Title: Rattus norvegicus Xaa-Pro aminopeptidase 2 (Xpnpep2)

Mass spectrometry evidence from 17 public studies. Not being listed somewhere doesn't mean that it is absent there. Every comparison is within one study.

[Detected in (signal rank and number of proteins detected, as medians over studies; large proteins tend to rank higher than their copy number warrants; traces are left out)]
- urine  rank 210 of 1900 (1 study)
- lung  rank 350 of 5100 (3 studies, 260 to 370)
- kidney tubules  rank 390 of 5900 (1 study)
- kidney  rank 430 of 4000 (6 studies, 380 to 690)
- intestinal fluid  rank 170 of 480 (1 study)
- glomerulus  rank 660 of 6200 (1 study)
- heart  rank 2900 of 6400 (3 studies, 2100 to 3000)
- liver  rank 2600 of 3900 (4 studies, 1400 to 2800)

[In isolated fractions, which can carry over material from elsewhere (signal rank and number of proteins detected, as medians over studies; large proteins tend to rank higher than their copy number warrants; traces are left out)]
- NCI-H358 cells in decellularized lung scaffold, extracellular matrix extract (Homo sapiens with Rattus norvegicus)  rank 280 of 3000 (1 study)
- liver, microsomes  rank 1200 of 5400 (1 study)

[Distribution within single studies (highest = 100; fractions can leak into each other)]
- lung 100, kidney 82, liver 2
- kidney 100, lung 82

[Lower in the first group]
- lungs of neonatal rats; bronchopulmonary dysplasia model with vehicle vs sham: quantified only in Sham (n=6)

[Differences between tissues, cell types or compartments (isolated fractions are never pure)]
- Rattus norvegicus; kidney vs liver: quantified only in kidney (n=3)
- Rattus norvegicus; tubules vs glomeruli, after ex vivo perifusion: 2.8x higher (n=3)
- Rattus norvegicus; testis vs liver, both fresh frozen: quantified only in liver frozen (n=4)
- Rattus norvegicus; testis vs kidney: quantified only in kidney (n=4)